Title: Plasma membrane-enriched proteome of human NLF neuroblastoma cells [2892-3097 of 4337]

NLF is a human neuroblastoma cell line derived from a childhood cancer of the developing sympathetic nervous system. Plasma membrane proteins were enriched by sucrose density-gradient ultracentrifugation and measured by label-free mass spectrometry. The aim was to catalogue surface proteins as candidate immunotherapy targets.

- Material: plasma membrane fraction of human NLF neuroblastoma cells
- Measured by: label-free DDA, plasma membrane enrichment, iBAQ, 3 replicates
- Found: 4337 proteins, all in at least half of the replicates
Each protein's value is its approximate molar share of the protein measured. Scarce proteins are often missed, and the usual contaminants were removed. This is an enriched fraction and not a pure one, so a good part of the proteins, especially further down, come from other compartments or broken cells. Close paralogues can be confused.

- KCNB2, Potassium voltage-gated channel subfamily B member 2 | 8.9 ppm, found in 2 of 3, usual location: cell membrane and perikaryon
- CRYZ, Quinone oxidoreductase | 8.9 ppm, usual location: cytoplasm
- EDC4, Enhancer of mRNA-decapping protein 4 | 8.8 ppm, usual location: cytoplasm and p-body
- ADCY9, Adenylate cyclase type 9 | 8.8 ppm, usual location: cell membrane
- GGT7, Glutathione hydrolase 7 | 8.8 ppm, usual location: membrane
- CAPRIN1, Caprin-1 | 8.8 ppm, usual location: cytoplasm and cytoplasmic ribonucleoprotein granule
- WDR11, WD repeat-containing protein 11 | 8.8 ppm, usual location: cytoplasm and cytoskeleton
- ATG4B, Cysteine protease ATG4B | 8.8 ppm, usual location: cytoplasm and cytosol
- CPSF4, Cleavage and polyadenylation specificity factor subunit 4 | 8.7 ppm, usual location: nucleus
- ELFN1, Protein ELFN1 | 8.7 ppm, usual location: membrane and cell projection
- SLC22A17, Solute carrier family 22 member 17 | 8.7 ppm, usual location: cell membrane and vacuole
- SLC44A1, Choline transporter-like protein 1 | 8.7 ppm, usual location: cell membrane and mitochondrion
- EDC3, Enhancer of mRNA-decapping protein 3 | 8.7 ppm, usual location: cytoplasm and p-body
- FBLN1, Fibulin-1 | 8.7 ppm, usual location: secreted and extracellular space
- DIMT1, Dimethyladenosine transferase | 8.7 ppm, usual location: nucleus and nucleoplasm
- GMPS, GMP synthase [glutamine-hydrolyzing] | 8.7 ppm, usual location: cytoplasm and cytosol
- PEX19, Peroxisomal biogenesis factor 19 | 8.7 ppm, usual location: cytoplasm and peroxisome
- TFAM, Transcription factor A, mitochondrial | 8.6 ppm, found in 2 of 3, usual location: mitochondrion
- TSPAN33, Tetraspanin-33 | 8.6 ppm, found in 2 of 3, usual location: cell membrane and cell junction
- FZD1, Frizzled-1 | 8.6 ppm, usual location: cell membrane
- VAC14, Protein VAC14 homolog | 8.6 ppm, usual location: endosome membrane and microsome membrane
- AGAP1, Arf-GAP with GTPase, ANK repeat and PH domain-containing protein 1 | 8.6 ppm, usual location: cytoplasm
- GHDC, GH3 domain-containing protein | 8.6 ppm, usual location: endoplasmic reticulum and nucleus
- ARFGAP1, ADP-ribosylation factor GTPase-activating protein 1 | 8.5 ppm, usual location: cytoplasm and Golgi
- UBE2C, Ubiquitin-conjugating enzyme E2 C | 8.5 ppm
- CTDSPL2, CTD small phosphatase-like protein 2 | 8.5 ppm, found in 2 of 3
- AP1AR, AP-1 complex-associated regulatory protein | 8.5 ppm, usual location: Golgi and late endosome
- SMAD2, Mothers against decapentaplegic homolog 2 | 8.5 ppm, usual location: cytoplasm and nucleus
- BNIP3L, BCL2/adenovirus E1B 19 kDa protein-interacting protein 3-like | 8.5 ppm, usual location: nucleus and endoplasmic reticulum
- AMFR, E3 ubiquitin-protein ligase AMFR | 8.5 ppm, usual location: endoplasmic reticulum
- EPHA4, Ephrin type-A receptor 4 | 8.5 ppm, usual location: cell membrane and cell projection
- TTC1, Tetratricopeptide repeat protein 1 | 8.5 ppm
- FBXL20, F-box/LRR-repeat protein 20 | 8.5 ppm, usual location: cytoplasm
- MANEA, Glycoprotein endo-alpha-1,2-mannosidase | 8.5 ppm, usual location: Golgi
- GTF2E2, Transcription initiation factor IIE subunit beta | 8.4 ppm, usual location: nucleus
- SH3BGRL2, SH3 domain-binding glutamic acid-rich-like protein 2 | 8.4 ppm, found in 2 of 3, usual location: nucleus
- THOC5, THO complex subunit 5 | 8.4 ppm, usual location: nucleus and cytoplasm
- CAAP1, Caspase activity and apoptosis inhibitor 1 | 8.4 ppm, found in 2 of 3
- CNOT2, CCR4-NOT transcription complex subunit 2 | 8.4 ppm, usual location: cytoplasm and nucleus
- DCBLD2, Discoidin, CUB and LCCL domain-containing protein 2 | 8.4 ppm, usual location: membrane
- TOP1, DNA topoisomerase 1 | 8.3 ppm, usual location: nucleus and nucleolus
- PBK, Lymphokine-activated killer T-cell-originated protein kinase | 8.3 ppm
- GON7, EKC/KEOPS complex subunit GON7 | 8.3 ppm, found in 2 of 3, usual location: nucleus
- MPDZ, Multiple PDZ domain protein | 8.3 ppm, usual location: cell membrane and apical cell membrane
- ITPA, Inosine triphosphate pyrophosphatase | 8.3 ppm, found in 2 of 3, usual location: cytoplasm
- RNF149, E3 ubiquitin-protein ligase RNF149 | 8.2 ppm, usual location: membrane
- COQ7, NADPH-dependent 3-demethoxyubiquinone 3-hydroxylase, mitochondrial | 8.2 ppm, usual location: mitochondrion and nucleus
- MRGBP, MRG/MORF4L-binding protein | 8.2 ppm, usual location: nucleus
- NCBP1, Nuclear cap-binding protein subunit 1 | 8.2 ppm, usual location: nucleus and cytoplasm
- DDX27, Probable ATP-dependent RNA helicase DDX27 | 8.2 ppm, usual location: nucleus and nucleolus
- PSD3, PH and SEC7 domain-containing protein 3 | 8.2 ppm, usual location: cell membrane and cell projection
- CPSF3, Cleavage and polyadenylation specificity factor subunit 3 | 8.2 ppm, usual location: nucleus
- SPRED1, Sprouty-related, EVH1 domain-containing protein 1 | 8.1 ppm, usual location: cell membrane and membrane
- SEPHS1, Selenide, water dikinase 1 | 8.1 ppm, usual location: cell membrane and nucleus
- MAPRE2, Microtubule-associated protein RP/EB family member 2 | 8.1 ppm, usual location: cytoplasm and cytoskeleton
- FRMD5, FERM domain-containing protein 5 | 8.1 ppm, usual location: membrane and cell junction
- MYG1, MYG1 exonuclease | 8.1 ppm, usual location: nucleus and nucleoplasm
- ITPR2, Inositol 1,4,5-trisphosphate-gated calcium channel ITPR2 | 8.1 ppm, usual location: endoplasmic reticulum and cytoplasmic vesicle
- SNX6, Sorting nexin-6 | 8.1 ppm, usual location: early endosome and early endosome membrane
- GALNS, N-acetylgalactosamine-6-sulfatase | 8.1 ppm, usual location: lysosome
- KYAT1, Kynurenine--oxoglutarate transaminase 1 | 8 ppm, found in 2 of 3, usual location: cytoplasm and cytosol
- VPS11, Vacuolar protein sorting-associated protein 11 homolog | 8 ppm, usual location: endosome and late endosome membrane
- NOSIP, Nitric oxide synthase-interacting protein | 8 ppm, usual location: cytoplasm and nucleus
- TMEM248, Transmembrane protein 248 | 8 ppm, usual location: membrane
- XPO5, Exportin-5 | 8 ppm, usual location: nucleus and cytoplasm
- GSPT2, Eukaryotic peptide chain release factor GTP-binding subunit ERF3B | 8 ppm, usual location: cytoplasm
- GOLGA2, Golgin subfamily A member 2 | 8 ppm, usual location: Golgi and endoplasmic reticulum
- ADCY7, Adenylate cyclase type 7 | 7.9 ppm, usual location: membrane
- PHOX2A, Paired mesoderm homeobox protein 2A | 7.9 ppm, usual location: nucleus
- LLGL1, Lethal(2) giant larvae protein homolog 1 | 7.9 ppm, usual location: early endosome membrane and Golgi
- KLC2, Kinesin light chain 2 | 7.9 ppm, usual location: cytoplasm and cytoskeleton
- AMPD2, AMP deaminase 2 | 7.9 ppm
- PSIP1, PC4 and SFRS1-interacting protein | 7.9 ppm, found in 2 of 3, usual location: nucleus
- EPHX1, Epoxide hydrolase 1 | 7.9 ppm, usual location: microsome membrane and endoplasmic reticulum
- H6PD, GDH/6PGL endoplasmic bifunctional protein | 7.9 ppm, usual location: endoplasmic reticulum
- USP11, Ubiquitin carboxyl-terminal hydrolase 11 | 7.9 ppm, usual location: nucleus and cytoplasm
- LARP1, La-related protein 1 | 7.9 ppm, usual location: cytoplasm and cytoplasmic granule
- SLC35G2, Solute carrier family 35 member G2 | 7.8 ppm, usual location: cell membrane and cytoplasmic vesicle
- WASL, Actin nucleation-promoting factor WASL | 7.8 ppm, usual location: cytoplasm and cytoskeleton
- FAM8A1, Protein FAM8A1 | 7.8 ppm, usual location: membrane
- RBM28, RNA-binding protein 28 | 7.8 ppm, usual location: nucleus and nucleolus
- SUGT1, Protein SGT1 homolog | 7.8 ppm, usual location: cytoplasm and nucleus
- RNF114, E3 ubiquitin-protein ligase RNF114 | 7.8 ppm, usual location: cytoplasm and nucleus
- NAA25, N-alpha-acetyltransferase 25, NatB auxiliary subunit | 7.8 ppm, usual location: cytoplasm
- MAGEA6/MAGEA3/MAGEA2/…, Melanoma-associated antigen 6 | 7.8 ppm
- ASIC1, Acid-sensing ion channel 1 | 7.8 ppm, usual location: cell membrane and postsynaptic cell membrane
- ELOVL6, Very long chain fatty acid elongase 6 | 7.7 ppm, found in 2 of 3, usual location: endoplasmic reticulum
- DDX49, Probable ATP-dependent RNA helicase DDX49 | 7.7 ppm, usual location: nucleus and nucleolus
- ADGRL1, Adhesion G protein-coupled receptor L1 | 7.7 ppm, usual location: cell membrane and cell projection
- CAP2, Adenylyl cyclase-associated protein 2 | 7.7 ppm, usual location: cell membrane
- GSTM3, Glutathione S-transferase Mu 3 | 7.7 ppm, usual location: cytoplasm
- NECAP2, Adaptin ear-binding coat-associated protein 2 | 7.7 ppm, found in 2 of 3, usual location: cytoplasmic vesicle and clathrin-coated vesicle membrane
- GAPVD1, GTPase-activating protein and VPS9 domain-containing protein 1 | 7.7 ppm, usual location: membrane and endosome
- PSMF1, Proteasome inhibitor PI31 subunit | 7.7 ppm, usual location: cytoplasm and endoplasmic reticulum
- ZCCHC3, Zinc finger CCHC domain-containing protein 3 | 7.7 ppm, usual location: cytoplasm
- GRHPR, Glyoxylate reductase/hydroxypyruvate reductase | 7.6 ppm
- SMARCC2, SWI/SNF complex subunit SMARCC2 | 7.6 ppm, found in 2 of 3, usual location: nucleus
- DRG2, Developmentally-regulated GTP-binding protein 2 | 7.6 ppm, usual location: nucleus and cytoplasm
- POP1, Ribonucleases P/MRP protein subunit POP1 | 7.6 ppm, usual location: nucleus and nucleolus
- NSMCE4A, Non-structural maintenance of chromosomes element 4 homolog A | 7.6 ppm, usual location: nucleus and chromosome
- SMC6, Structural maintenance of chromosomes protein 6 | 7.6 ppm, usual location: nucleus and chromosome
- HINT3, Adenosine 5'-monophosphoramidase HINT3 | 7.6 ppm, found in 2 of 3, usual location: cytoplasm and nucleus
- UTP3, Something about silencing protein 10 | 7.6 ppm, usual location: nucleus and nucleolus
- MRI1, Methylthioribose-1-phosphate isomerase | 7.6 ppm, usual location: nucleus and cytoplasm
- HAUS8, HAUS augmin-like complex subunit 8 | 7.5 ppm, usual location: cytoplasm and cytoskeleton
- MSI1, RNA-binding protein Musashi homolog 1 | 7.5 ppm, usual location: cytoplasm and nucleus
- LRFN1, Leucine-rich repeat and fibronectin type III domain-containing protein 1 | 7.5 ppm, usual location: membrane and synapse
- SCYL2, SCY1-like protein 2 | 7.5 ppm, usual location: cytoplasmic vesicle and clathrin-coated vesicle
- DDR1, Epithelial discoidin domain-containing receptor 1 | 7.5 ppm, usual location: cell membrane and secreted
- PPP6C, Serine/threonine-protein phosphatase 6 catalytic subunit | 7.5 ppm, usual location: mitochondrion and cytoplasm
- FERMT3, Fermitin family homolog 3 | 7.5 ppm, usual location: cell projection and podosome
- WASHC4, WASH complex subunit 4 | 7.5 ppm, usual location: early endosome
- ELP3, Elongator complex protein 3 | 7.5 ppm, usual location: cytoplasm and nucleus
- LONP1, Lon protease homolog, mitochondrial | 7.5 ppm, usual location: mitochondrion
- MRPS30, Large ribosomal subunit protein mL65 | 7.5 ppm, usual location: mitochondrion
- SLC2A8, Solute carrier family 2, facilitated glucose transporter member 8 | 7.5 ppm, usual location: cell membrane and cytoplasmic vesicle membrane
- GBF1, Golgi-specific brefeldin A-resistance guanine nucleotide exchange factor 1 | 7.5 ppm, usual location: Golgi and endoplasmic reticulum
- HIBADH, 3-hydroxyisobutyrate dehydrogenase, mitochondrial | 7.5 ppm, usual location: mitochondrion
- IGSF1, Immunoglobulin superfamily member 1 | 7.5 ppm, usual location: membrane and secreted
- CAPN1, Calpain-1 catalytic subunit | 7.4 ppm, usual location: cytoplasm and cell membrane
- PIGX, GPI alpha-1,4-mannosyltransferase I, stabilizing subunit | 7.4 ppm, found in 2 of 3, usual location: endoplasmic reticulum
- NAGPA, N-acetylglucosamine-1-phosphodiester alpha-N-acetylglucosaminidase | 7.4 ppm, usual location: Golgi
- EHHADH, Peroxisomal bifunctional enzyme | 7.4 ppm, usual location: peroxisome
- TP53BP2, Apoptosis-stimulating of p53 protein 2 | 7.4 ppm, usual location: cytoplasm and perinuclear region
- KDSR, 3-ketodihydrosphingosine reductase | 7.4 ppm, found in 2 of 3, usual location: endoplasmic reticulum
- C1orf43, Protein C1orf43 | 7.4 ppm, found in 2 of 3, usual location: membrane and Golgi
- LACTB2, Endoribonuclease LACTB2 | 7.4 ppm, found in 2 of 3, usual location: mitochondrion
- HAUS7, HAUS augmin-like complex subunit 7 | 7.4 ppm, usual location: cytoplasm and cytoskeleton
- NLGN2, Neuroligin-2 | 7.4 ppm, usual location: cell membrane and postsynaptic cell membrane
- WDR18, WD repeat-containing protein 18 | 7.4 ppm, found in 2 of 3, usual location: nucleus and nucleolus
- RNF41, E3 ubiquitin-protein ligase NRDP1 | 7.4 ppm
- CHPF, Chondroitin sulfate synthase 2 | 7.3 ppm, usual location: Golgi and cytoplasm
- IFT172, Intraflagellar transport protein 172 homolog | 7.3 ppm, found in 2 of 3, usual location: cell projection and cilium
- PLOD2, Procollagen-lysine,2-oxoglutarate 5-dioxygenase 2 | 7.3 ppm, usual location: rough endoplasmic reticulum membrane
- NOC2L, Nucleolar complex protein 2 homolog | 7.3 ppm, usual location: nucleus and nucleoplasm
- LPL, Lipoprotein lipase | 7.3 ppm, usual location: cell membrane and secreted
- AKT1S1, Proline-rich AKT1 substrate 1 | 7.3 ppm, usual location: cytoplasm and cytosol
- HMGA2, High mobility group protein HMGI-C | 7.3 ppm, found in 2 of 3, usual location: nucleus
- ACOT8, Acyl-coenzyme A thioesterase 8 | 7.3 ppm, usual location: peroxisome
- SLCO3A1, Solute carrier organic anion transporter family member 3A1 | 7.3 ppm, usual location: basolateral cell membrane and apical cell membrane
- PRKAR2A, cAMP-dependent protein kinase type II-alpha regulatory subunit | 7.3 ppm, usual location: cytoplasm and cell membrane
- CHSY1, Chondroitin sulfate synthase 1 | 7.3 ppm, usual location: Golgi and secreted
- ACTR1B, Beta-centractin | 7.3 ppm, usual location: cytoplasm and cytoskeleton
- CABLES2, CDK5 and ABL1 enzyme substrate 2 | 7.2 ppm
- NIP7, 60S ribosome subunit biogenesis protein NIP7 homolog | 7.2 ppm, found in 2 of 3, usual location: nucleus and nucleolus
- WDR12, Ribosome biogenesis protein WDR12 | 7.2 ppm, usual location: nucleus and nucleolus
- DNAJC16, DnaJ homolog subfamily C member 16 | 7.2 ppm, usual location: endoplasmic reticulum
- WDR48, WD repeat-containing protein 48 | 7.2 ppm, usual location: nucleus and cytoplasm
- TEX2, Testis-expressed protein 2 | 7.2 ppm, usual location: endoplasmic reticulum and nucleus
- SMARCB1, SWI/SNF-related matrix-associated actin-dependent regulator of chromatin subfamily B member 1 | 7.2 ppm, found in 2 of 3, usual location: nucleus
- COASY, Bifunctional coenzyme A synthase | 7.2 ppm, found in 2 of 3, usual location: cytoplasm and mitochondrion
- ADAM17, Disintegrin and metalloproteinase domain-containing protein 17 | 7.2 ppm, usual location: cell membrane
- MED4, Mediator of RNA polymerase II transcription subunit 4 | 7.2 ppm, usual location: nucleus
- EXT1, Exostosin-1 | 7.1 ppm, usual location: Golgi and endoplasmic reticulum
- TBC1D5, TBC1 domain family member 5 | 7.1 ppm, usual location: endosome membrane and cytoplasmic vesicle
- UBA6, Ubiquitin-like modifier-activating enzyme 6 | 7.1 ppm
- ASF1B, Histone chaperone ASF1B | 7.1 ppm, found in 2 of 3, usual location: nucleus and cytoplasm
- SUMF1, Formylglycine-generating enzyme | 7.1 ppm, usual location: endoplasmic reticulum
- MRPS33, Small ribosomal subunit protein mS33 | 7.1 ppm, found in 2 of 3, usual location: mitochondrion
- INHBE, Inhibin beta E chain | 7.1 ppm, usual location: secreted
- TOM1L2, TOM1-like protein 2 | 7.1 ppm, found in 2 of 3
- IDS, Iduronate 2-sulfatase | 7.1 ppm, usual location: lysosome
- VPS52, Vacuolar protein sorting-associated protein 52 homolog | 7.1 ppm, found in 2 of 3, usual location: Golgi and endosome membrane
- MARK3, MAP/microtubule affinity-regulating kinase 3 | 7.1 ppm, usual location: cell membrane and cell projection
- OTULINL, Inactive ubiquitin thioesterase OTULINL | 7.1 ppm, usual location: cytoplasm and endoplasmic reticulum
- BIN1, Myc box-dependent-interacting protein 1 | 7.1 ppm, usual location: nucleus and cytoplasm
- ANKMY2, Ankyrin repeat and MYND domain-containing protein 2 | 7 ppm, usual location: cell projection and cilium
- EEA1, Early endosome antigen 1 | 7 ppm, usual location: cytoplasm and early endosome membrane
- GTF3C3, General transcription factor 3C polypeptide 3 | 7 ppm, found in 2 of 3, usual location: nucleus
- KNTC1, Kinetochore-associated protein 1 | 7 ppm, usual location: cytoplasm and nucleus
- SPART, Spartin | 7 ppm, usual location: cytoplasm and midbody
- ITSN1, Intersectin-1 | 7 ppm, usual location: endomembrane system and synapse
- NECTIN1, Nectin-1 | 7 ppm, usual location: cell membrane and cell junction
- RAI14, Ankycorbin | 6.9 ppm, usual location: cytoplasm and cytoskeleton
- DCUN1D1, DCN1-like protein 1 | 6.9 ppm, usual location: nucleus and cytoplasm
- SKIC3, Superkiller complex protein 3 | 6.9 ppm, usual location: cytoplasm and nucleus
- ASPHD1, Aspartate beta-hydroxylase domain-containing protein 1 | 6.9 ppm, usual location: membrane
- CLMP, CXADR-like membrane protein | 6.9 ppm, found in 2 of 3, usual location: cell junction and tight junction
- SUCLG1, Succinate--CoA ligase [ADP/GDP-forming] subunit alpha, mitochondrial | 6.9 ppm, found in 2 of 3, usual location: mitochondrion
- TRIP10, Cdc42-interacting protein 4 | 6.9 ppm, usual location: cytoplasm and cytoskeleton
- EHD3, EH domain-containing protein 3 | 6.9 ppm, found in 2 of 3, usual location: recycling endosome membrane and cell membrane
- PCDHB2, Protocadherin beta-2 | 6.9 ppm, usual location: cell membrane
- WDR82, WD repeat-containing protein 82 | 6.9 ppm, found in 2 of 3, usual location: nucleus and chromosome
- PES1, Pescadillo homolog | 6.8 ppm, usual location: nucleus and nucleolus
- WIPF1, WAS/WASL-interacting protein family member 1 | 6.8 ppm, found in 2 of 3, usual location: cytoplasmic vesicle and cytoplasm
- TUBGCP3, Gamma-tubulin complex component 3 | 6.8 ppm, usual location: cytoplasm and cytoskeleton
- RPA1, Replication protein A 70 kDa DNA-binding subunit | 6.8 ppm, usual location: nucleus and pml body
- TRAPPC2B/TRAPPC2, Trafficking protein particle complex subunit 2B | 6.8 ppm, found in 2 of 3, usual location: nucleus and cytoplasm
- CARM1, Histone-arginine methyltransferase CARM1 | 6.8 ppm, usual location: nucleus and cytoplasm
- ACOX3, Peroxisomal acyl-coenzyme A oxidase 3 | 6.7 ppm, usual location: peroxisome
- UTP14A, U3 small nucleolar RNA-associated protein 14 homolog A | 6.7 ppm, usual location: nucleus and nucleolus
- PCID2, PCI domain-containing protein 2 | 6.7 ppm, usual location: cytoplasm and nucleus
- DNAJC1, DnaJ homolog subfamily C member 1 | 6.7 ppm, usual location: endoplasmic reticulum and nucleus
- LSM12, Protein LSM12 | 6.7 ppm, usual location: cytoplasm
- LIX1L, LIX1-like protein | 6.7 ppm
- RNF170, E3 ubiquitin-protein ligase RNF170 | 6.7 ppm, found in 2 of 3, usual location: endoplasmic reticulum
- NF2, Merlin | 6.7 ppm, usual location: cell projection and filopodium membrane
- ETNK1, Ethanolamine kinase 1 | 6.7 ppm, usual location: cytoplasm
- CUL5, Cullin-5 | 6.6 ppm, usual location: nucleus
- CLPB, Mitochondrial disaggregase | 6.6 ppm, usual location: mitochondrion
- RBM4/RBM4B, RNA-binding protein 4 | 6.6 ppm, usual location: nucleus and nucleolus
- ACAA2, 3-ketoacyl-CoA thiolase, mitochondrial | 6.6 ppm, usual location: mitochondrion
- MEX3A, RNA-binding protein MEX3A | 6.6 ppm, found in 2 of 3, usual location: cytoplasm and nucleus
- THOC1, THO complex subunit 1 | 6.6 ppm, found in 2 of 3, usual location: nucleus and nucleoplasm
- MSH2, DNA mismatch repair protein Msh2 | 6.6 ppm, usual location: nucleus and chromosome
- EIF2B2, Translation initiation factor eIF2B subunit beta | 6.6 ppm, usual location: cytoplasm and cytosol